**Proteinaceous RNase P 1, chloroplastic/mitochondrial (PRORP1) in Arabidopsis thaliana [Q66GI4]**

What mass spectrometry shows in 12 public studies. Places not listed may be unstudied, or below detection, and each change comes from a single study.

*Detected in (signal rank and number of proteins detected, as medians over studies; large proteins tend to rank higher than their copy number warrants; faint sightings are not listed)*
- leaf  #1600 of 3700 (1 study)
- seedling  #2500 of 6000 (4 studies, 1100 to 4400)
- shoot  #2100 of 3700 (1 study)
- whole plant  #4300 of 8500 (2 studies, 2900 to 5600)

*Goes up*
- gun1-101 clpc1 double mutant (20 days) vs wild type (11 days), in seedlings of Arabidopsis thaliana Col-0: quantified only in gun1 clpc1 double (n=3)
- bpg2-2 mutant vs wild type, in 3-day-old Arabidopsis thaliana seedlings: 6.2× (n=3)
- heterozygous uS10c deletion vs wild type, in 3-day-old Arabidopsis thaliana seedlings: 2.9× (n=3)

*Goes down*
- carbon starvation vs control with carbon, in Arabidopsis thaliana Col-0 plants: 5.5× (n=4)
- nitrogen starvation vs control with nitrogen, in Arabidopsis thaliana Col-0 plants: 4.7× (n=4)
- carbon starvation vs control with carbon, in atg5 knockout, in Arabidopsis thaliana plants: 8.8× (n=4)
- nitrogen starvation vs control with nitrogen, in atg5 knockout, in Arabidopsis thaliana plants: 4.3× (n=4); this study has 4 more such comparisons

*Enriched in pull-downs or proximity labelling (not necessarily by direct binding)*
- AtGRP7 RNA bait pull-down vs empty beads, in AtGRP7 RNA-bait pull-downs from nuclear protein extract of Arabidopsis thaliana seedlings vs empty-bead pull-downs from nuclear protein extract of Arabidopsis thaliana seedlings: 14× (n=4)
- pri-miR159a stem-loop RNA pull-down vs empty beads, in streptavidin bead pull-downs of nucleoplasmic extracts from aerial parts of 14-day-old Arabidopsis thaliana Col-0 plants: 5.7× (n=4)